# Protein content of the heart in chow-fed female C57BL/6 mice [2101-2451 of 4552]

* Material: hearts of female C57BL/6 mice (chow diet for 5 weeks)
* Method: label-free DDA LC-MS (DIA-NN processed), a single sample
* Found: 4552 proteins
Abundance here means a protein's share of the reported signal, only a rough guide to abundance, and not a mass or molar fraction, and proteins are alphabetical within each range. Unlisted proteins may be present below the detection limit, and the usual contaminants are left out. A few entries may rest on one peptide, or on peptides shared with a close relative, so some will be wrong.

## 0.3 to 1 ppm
* Abat 4-aminobutyrate aminotransferase, mitochondrial
* Abcc9 ATP-binding cassette sub-family C member 9
* Abhd10 Palmitoyl-protein thioesterase ABHD10, mitochondrial
* Acaca Acetyl-CoA carboxylase 1
* Actr1b Beta-centractin
* Adprs ADP-ribosylhydrolase ARH3
* Ahcyl1/Ahcyl2 S-adenosylhomocysteine hydrolase-like protein 1
* Akt1s1 Proline-rich AKT1 substrate 1
* Aldh3a2 Aldehyde dehydrogenase family 3 member A2
* Aldob Fructose-bisphosphate aldolase B
* Ank3 Ankyrin-3
* Aoc3 Amine oxidase [copper-containing] 3
* Apoc2 Apolipoprotein C-II
* Apom Apolipoprotein M
* Appl1 DCC-interacting protein 13-alpha
* Arcn1 Coatomer subunit delta
* Art1 GPI-linked NAD(P)(+)--arginine ADP-ribosyltransferase 1
* Asah1 Acid ceramidase
* Aspn Asporin
* Atl2 Atlastin-2
* Atp6v1e1 V-type proton ATPase subunit E 1
* Atp6v1f V-type proton ATPase subunit F
* Atxn2 Ataxin-2
* Bag1 BAG family molecular chaperone regulator 1
* Baiap3 BAI1-associated protein 3
* Bcap29 B-cell receptor-associated protein 29
* Bcs1l Mitochondrial chaperone BCS1
* Bzw1/Bzw2 eIF5-mimic protein 2
* Ca4 Carbonic anhydrase 4
* Cab39l/Cab39 Calcium-binding protein 39-like
* Cacnb2 Voltage-dependent L-type calcium channel subunit beta-2
* Ccdc47 PAT complex subunit CCDC47
* Ccdc88c Protein Daple
* Cd300lg CMRF35-like molecule 9
* Cd59a CD59A glycoprotein
* Cd99 CD99 antigen
* Cdkn1b Cyclin-dependent kinase inhibitor 1B
* Cenpv Centromere protein V
* Cfp Properdin
* Chordc1 Cysteine and histidine-rich domain-containing protein 1
* Clec3b Tetranectin
* Clns1a Methylosome subunit pICln
* Cnst Consortin
* COA4 Cytochrome c oxidase assembly factor 4 homolog, mitochondrial
* Coasy Bifunctional coenzyme A synthase
* Commd3 COMM domain-containing protein 3
* Cops6 COP9 signalosome complex subunit 6
* Coro1a Coronin-1A
* Cotl1 Coactosin-like protein
* Cox15 Heme A synthase COX15
* Cox19 Cytochrome c oxidase assembly protein COX19
* Cpn1 Carboxypeptidase N catalytic chain
* Cpne1 Copine-1
* Cpsf1 Cleavage and polyadenylation specificity factor subunit 1
* Cryl1 Lambda-crystallin homolog
* Csde1 Cold shock domain-containing protein E1
* Csnk2b Casein kinase II subunit beta
* Cstb Cystatin-B
* Ctbp2/Ctbp1 C-terminal-binding protein 2
* Ctsh Pro-cathepsin H
* Cul2 Cullin-2
* Cxadr Coxsackievirus and adenovirus receptor homolog
* Cyp2u1 Cytochrome P450 2U1
* D3Ertd751e UPF0462 protein C4orf33 homolog
* Dars2 Aspartate--tRNA ligase, mitochondrial
* Dcun1d1 DCN1-like protein 1
* Dcun1d2 DCN1-like protein 2
* Ddrgk1 DDRGK domain-containing protein 1
* Ddx3x/D1Pas1 ATP-dependent RNA helicase DDX3X
* Dguok Deoxyguanosine kinase, mitochondrial
* Dhrs7 Dehydrogenase/reductase SDR family member 7
* Dhx9 ATP-dependent RNA helicase A
* Dlg2/Dlg3/Dlg1 Disks large homolog 2
* Dnaja1 DnaJ homolog subfamily A member 1
* Dnajc11 DnaJ homolog subfamily C member 11
* Dnajc19 Mitochondrial import inner membrane translocase subunit TIM14
* Dnm1/Dnm2 Dynamin-1
* Dohh Deoxyhypusine hydroxylase
* Dpp4 Dipeptidyl peptidase 4
* Dynll1 Dynein light chain 1, cytoplasmic
* Ears2 Nondiscriminating glutamyl-tRNA synthetase EARS2, mitochondrial
* Egfr Epidermal growth factor receptor
* Ehbp1l1 EH domain-binding protein 1-like protein 1
* Eif1ax Eukaryotic translation initiation factor 1A, X-chromosomal
* Eif3h Eukaryotic translation initiation factor 3 subunit H
* Eif3k Eukaryotic translation initiation factor 3 subunit K
* Eif4g3/Eif4g1 Eukaryotic translation initiation factor 4 gamma 3
* Eif5b Eukaryotic translation initiation factor 5B
* Emc7 Endoplasmic reticulum membrane protein complex subunit 7
* Entpd2 Ectonucleoside triphosphate diphosphohydrolase 2
* Entpd7 Ectonucleoside triphosphate diphosphohydrolase 7
* Epdr1 Mammalian ependymin-related protein 1
* Eps15 Epidermal growth factor receptor substrate 15
* Erbin Erbin
* F12 Coagulation factor XII
* Faf1 FAS-associated factor 1
* Fam114a2 Protein FAM114A2
* Fam98b Protein FAM98B
* Fbln1 Fibulin-1
* Fbn1 Fibrillin-1
* Fbxo40 F-box only protein 40
* Fcgrt IgG receptor FcRn large subunit p51
* Fhl3 Four and a half LIM domains protein 3
* Filip1 Filamin-A-interacting protein 1
* Fkbp7 Peptidyl-prolyl cis-trans isomerase FKBP7
* Fmo1 Flavin-containing monooxygenase 1
* Fmr1/Fxr2/Fxr1 Fragile X messenger ribonucleoprotein 1
* Fra10ac1 Protein FRA10AC1 homolog
* Fscn1 Fascin
* Fyb2 FYN-binding protein 2
* Fyco1 FYVE and coiled-coil domain-containing protein 1
* G3bp2 Ras GTPase-activating protein-binding protein 2
* Gaa Lysosomal alpha-glucosidase
* Galk2 N-acetylgalactosamine kinase
* Galm Galactose mutarotase
* Gan Gigaxonin
* Get4 Golgi to ER traffic protein 4 homolog
* Gmfg/Gmfb Glia maturation factor gamma
* Gpcpd1 Glycerophosphocholine phosphodiesterase GPCPD1
* Gstt2 Glutathione S-transferase theta-2
* H2-K1/H2-D1/H2-Q8/… H-2 class I histocompatibility antigen, alpha chain
* H2-Q8/H2-D1/H2-Q7/… H-2 class I histocompatibility antigen, Q8 alpha chain
* Hcls1 Hematopoietic lineage cell-specific protein
* Hdac8 Histone deacetylase 8
* Hectd3 E3 ubiquitin-protein ligase HECTD3
* Hint3 Adenosine 5'-monophosphoramidase HINT3
* Hmgcs2 Hydroxymethylglutaryl-CoA synthase, mitochondrial
* Hpca/Hpcal1 Neuron-specific calcium-binding protein hippocalcin
* Hras GTPase HRas
* Hsbp1 Heat shock factor-binding protein 1
* Icam1 Intercellular adhesion molecule 1
* Igf2r Cation-independent mannose-6-phosphate receptor
* Igfbp7 Insulin-like growth factor-binding protein 7
* Ighv1-72/Ighv1-62-3/Ighv1-61 Ig heavy chain V region 1-72
* Il1rap Interleukin-1 receptor accessory protein
* Ilf2 Interleukin enhancer-binding factor 2
* Impdh2 Inosine-5'-monophosphate dehydrogenase 2
* Inpp5a Inositol polyphosphate-5-phosphatase A
* Inpp5f Phosphatidylinositide phosphatase SAC2
* Inppl1 Phosphatidylinositol 3,4,5-trisphosphate 5-phosphatase 2
* Ints6l Integrator complex subunit 6-like
* Irgm1 Immunity-related GTPase family M protein 1
* Itga5 Integrin alpha-5
* Itgb1bp2 Integrin beta-1-binding protein 2
* Itih3 Inter-alpha-trypsin inhibitor heavy chain H3
* Itpr3 Inositol 1,4,5-trisphosphate-gated calcium channel ITPR3
* Jchain Immunoglobulin J chain
* Kctd12 BTB/POZ domain-containing protein KCTD12
* Klc1 Kinesin light chain 1
* Klhl40 Kelch-like protein 40
* Klkb1 Plasma kallikrein
* Kras/Nras/Hras GTPase KRas
* Krt19 Keratin, type I cytoskeletal 19
* Lactb Serine beta-lactamase-like protein LACTB, mitochondrial
* Lamtor3 Ragulator complex protein LAMTOR3
* Lancl2 LanC-like protein 2
* Lars1 Leucine--tRNA ligase, cytoplasmic
* Lemd2 LEM domain-containing protein 2
* Lgalsl Galectin-related protein
* Lgmn Legumain
* Lims2/Lims1 LIM and senescent cell antigen-like-containing domain protein 2
* Lin7a/Lin7c Protein lin-7 homolog A
* Lrrc20 Leucine-rich repeat-containing protein 20
* Lsm7 U6 snRNA-associated Sm-like protein LSm7
* Luc7l2 Putative RNA-binding protein Luc7-like 2
* Ly6a Lymphocyte antigen 6A-2/6E-1
* Ly6c1 Lymphocyte antigen 6C1
* Lyrm2 LYR motif-containing protein 2
* Lztfl1 Leucine zipper transcription factor-like protein 1
* M6pr Cation-dependent mannose-6-phosphate receptor
* Map1lc3a/Map1lc3b Microtubule-associated protein 1 light chain 3 alpha
* Map3k20 Mitogen-activated protein kinase kinase kinase 20
* Mapk15 Mitogen-activated protein kinase 15
* Mapkapk2/Mapkapk3 MAP kinase-activated protein kinase 2
* Mcfd2 Multiple coagulation factor deficiency protein 2 homolog
* Mcrip2 MAPK regulated corepressor interacting protein 2
* Mesd LRP chaperone MESD
* Mien1 Migration and invasion enhancer 1
* Mrpl11 Large ribosomal subunit protein uL11m
* Mrpl13 Large ribosomal subunit protein uL13m
* Mrpl14 Large ribosomal subunit protein uL14m
* Mrpl18 Large ribosomal subunit protein uL18m
* Mrpl23 Large ribosomal subunit protein uL23m
* Mrpl3 Large ribosomal subunit protein uL3m
* Mrpl43 Large ribosomal subunit protein mL43
* Mrpl47 Large ribosomal subunit protein uL29m
* Mrpl53 Large ribosomal subunit protein mL53
* Mrps15 Small ribosomal subunit protein uS15m
* Mrps18b Small ribosomal subunit protein mS40
* Mrps25 Small ribosomal subunit protein mS25
* Mrps26 Small ribosomal subunit protein mS26
* Mrps35 Small ribosomal subunit protein mS35
* Mrps7 Small ribosomal subunit protein uS7m
* Mtcl1 Microtubule cross-linking factor 1
* Mvp Major vault protein
* Myadm Myeloid-associated differentiation marker
* Myh10/Myh9 Myosin-10
* Myh14 Myosin-14
* Myl10 Myosin regulatory light chain 10
* Mylk2/Mylk4/Mylk3 Myosin light chain kinase 2, skeletal/cardiac muscle
* Myo18a Unconventional myosin-XVIIIa
* Nde1 Nuclear distribution protein nudE homolog 1
* Nectin2 Nectin-2
* Ngdn Neuroguidin
* Nherf1 Na(+)/H(+) exchange regulatory cofactor NHE-RF1
* Niban1 Protein Niban 1
* Nmt2/Nmt1 Glycylpeptide N-tetradecanoyltransferase 2
* Nolc1 Nucleolar and coiled-body phosphoprotein 1
* Nomo1 BOS complex subunit NOMO1
* Nono Non-POU domain-containing octamer-binding protein
* Nploc4 Nuclear protein localization protein 4 homolog
* Nsf Vesicle-fusing ATPase
* Nt5dc3 5'-nucleotidase domain-containing protein 3
* Nucks1 Nuclear ubiquitous casein and cyclin-dependent kinase substrate 1
* Nudcd2 NudC domain-containing protein 2
* Nudcd3 NudC domain-containing protein 3
* Nudt19 Acyl-coenzyme A diphosphatase NUDT19
* Nudt5 ADP-sugar pyrophosphatase
* Nup62 Nuclear pore glycoprotein p62
* Optn Optineurin
* Pals2 Protein PALS2
* Parl Presenilin-associated rhomboid-like protein, mitochondrial
* Pcna Proliferating cell nuclear antigen
* Pdcd10 Programmed cell death protein 10
* Pdcd6 Programmed cell death protein 6
* Pdcl3 Phosducin-like protein 3
* Pdk3 [Pyruvate dehydrogenase (acetyl-transferring)] kinase isozyme 3, mitochondrial
* Pds5b Sister chromatid cohesion protein PDS5 homolog B
* Pet117 Protein PET117 homolog, mitochondrial
* Pfkfb2 6-phosphofructo-2-kinase/fructose-2,6-bisphosphatase 2
* Pfn2 Profilin-2
* Pgk2 Phosphoglycerate kinase 2
* Plbd2 Putative phospholipase B-like 2
* Plxnb2 Plexin-B2
* Pnpla8 Calcium-independent phospholipase A2-gamma
* Ppcs Phosphopantothenate--cysteine ligase
* Ppm1f Protein phosphatase 1F
* Ppme1 Protein phosphatase methylesterase 1
* Ppp2r1b Serine/threonine-protein phosphatase 2A 65 kDa regulatory subunit A beta isoform
* Ppp2r2c/Ppp2r2a Serine/threonine-protein phosphatase 2A 55 kDa regulatory subunit B gamma isoform
* Ppp2r2d/Ppp2r2a/Ppp2r2b Serine/threonine-protein phosphatase 2A 55 kDa regulatory subunit B delta isoform
* Prkab2 5'-AMP-activated protein kinase subunit beta-2
* Prkag1 5'-AMP-activated protein kinase subunit gamma-1
* Psmd14 26S proteasome non-ATPase regulatory subunit 14
* Psme4 Proteasome activator complex subunit 4
* Ptbp1 Polypyrimidine tract-binding protein 1
* Pter N-acetyltaurine hydrolase
* Ptgis Prostacyclin synthase
* Rab12 Ras-related protein Rab-12
* Rab9a Ras-related protein Rab-9A
* Rasip1 Ras-interacting protein 1
* Rcc1 Regulator of chromosome condensation
* Rcn1 Reticulocalbin-1
* Rcn2 Reticulocalbin-2
* Rcn3 Reticulocalbin-3
* Rhob Rho-related GTP-binding protein RhoB
* Rhoc Rho-related GTP-binding protein RhoC
* Rmdn3 Regulator of microtubule dynamics protein 3
* Rpe Ribulose-phosphate 3-epimerase
* Rpl18a Large ribosomal subunit protein eL20
* Rpl30 Large ribosomal subunit protein eL30
* Ruvbl2 RuvB-like 2
* S100a9 Protein S100-A9
* Sbds Ribosome maturation protein SBDS
* Sco2 Protein SCO2 homolog, mitochondrial
* Scoc Short coiled-coil protein
* Sec13 Protein SEC13 homolog
* Sec22b Vesicle-trafficking protein SEC22b
* Sec61b Protein transport protein Sec61 subunit beta
* Selenop Selenoprotein P
* Septin10/Septin7/Septin14 Septin-10
* Septin11 Septin-11
* Septin8/Septin11 Septin-8
* Serpina10 Protein Z-dependent protease inhibitor
* Setd7 Histone-lysine N-methyltransferase SETD7
* Sf1 Splicing factor 1
* Sfn 14-3-3 protein sigma
* Sfxn3 Sideroflexin-3
* Shmt1/Shmt2 Serine hydroxymethyltransferase, cytosolic
* Sirt2 NAD-dependent protein deacetylase sirtuin-2
* Sirt3 NAD-dependent protein deacetylase sirtuin-3
* Smap Small acidic protein
* Smim20 Small integral membrane protein 20
* Snrnp70 U1 small nuclear ribonucleoprotein 70 kDa
* Snrpd3 Small nuclear ribonucleoprotein Sm D3
* Snrpe Small nuclear ribonucleoprotein E
* Snx6 Sorting nexin-6
* Sparc SPARC
* Sparcl1 SPARC-like protein 1
* Srm Spermidine synthase
* Ssr4 Translocon-associated protein subunit delta
* St6galnac1 Alpha-N-acetylgalactosaminide alpha-2,6-sialyltransferase 1
* Stat1 Signal transducer and activator of transcription 1
* Stat3 Signal transducer and activator of transcription 3
* Stk24 Serine/threonine-protein kinase 24
* Stk25/Stk24/Stk26 Serine/threonine-protein kinase 25
* Stmn1 Stathmin
* Stx4 Syntaxin-4
* Surf4 Surfeit locus protein 4
* Syne2 Nesprin-2
* Synrg Synergin gamma
* Tars2 Threonine--tRNA ligase, mitochondrial
* Tcp11l2 T-complex protein 11-like protein 2
* Tesc Calcineurin B homologous protein 3
* Thbd Thrombomodulin
* Thbs1 Thrombospondin-1
* Them4 Acyl-coenzyme A thioesterase THEM4
* Thrap3 Thyroid hormone receptor-associated protein 3
* Timm22 Mitochondrial import inner membrane translocase subunit Tim22
* Tm4sf1 Transmembrane 4 L6 family member 1
* Tm9sf2 Transmembrane 9 superfamily member 2
* Tmed1 Transmembrane emp24 domain-containing protein 1
* Tmed2 Transmembrane emp24 domain-containing protein 2
* Tmed9 Transmembrane emp24 domain-containing protein 9
* Tmem11 Transmembrane protein 11, mitochondrial
* Tmem14c Transmembrane protein 14C
* Tmem186 Transmembrane protein 186
* Tmx2 Thioredoxin-related transmembrane protein 2
* Tnfaip8 Tumor necrosis factor alpha-induced protein 8
* Tnni3k Serine/threonine-protein kinase TNNI3K
* Tomm34 Mitochondrial import receptor subunit TOM34
* Tomm6 Mitochondrial import receptor subunit TOM6 homolog
* Tpmt Thiopurine S-methyltransferase
* Tra2b Transformer-2 protein homolog beta
* Trak1 Trafficking kinesin-binding protein 1
* Trmt112 Multifunctional methyltransferase subunit TRM112-like protein
* Trmu Mitochondrial tRNA-specific 2-thiouridylase 1
* Tsc22d1 TSC22 domain family protein 1
* Tsg101 Tumor susceptibility gene 101 protein
* Twsg1 Twisted gastrulation protein homolog 1
* U2surp U2 snRNP-associated SURP motif-containing protein
* Ube2b Ubiquitin-conjugating enzyme E2 B
* Ube2i SUMO-conjugating enzyme UBC9
* Ube3a Ubiquitin-protein ligase E3A
* Ubfd1 Ubiquitin domain-containing protein UBFD1
* Ubqln3/Ubqln4 Ubiquilin-3
* Ucp3 Putative mitochondrial transporter UCP3
* Uggt1 UDP-glucose:glycoprotein glucosyltransferase 1
* Uri1 Unconventional prefoldin RPB5 interactor
* Vars2 Valine--tRNA ligase, mitochondrial
* Vat1 Synaptic vesicle membrane protein VAT-1 homolog
* Vps26b Vacuolar protein sorting-associated protein 26B
* Vps4a/Vps4b Vacuolar protein sorting-associated protein 4A
* Wdfy2 WD repeat and FYVE domain-containing protein 2
* Zbtb41 Zinc finger and BTB domain-containing protein 41
* Zc3h15 Zinc finger CCCH domain-containing protein 15
* Zc3h6 Zinc finger CCCH domain-containing protein 6
* Zmpste24 CAAX prenyl protease 1 homolog
* Znf207 BUB3-interacting and GLEBS motif-containing protein ZNF207
* Znf827 Zinc finger protein 827
* Zpr1 Zinc finger protein ZPR1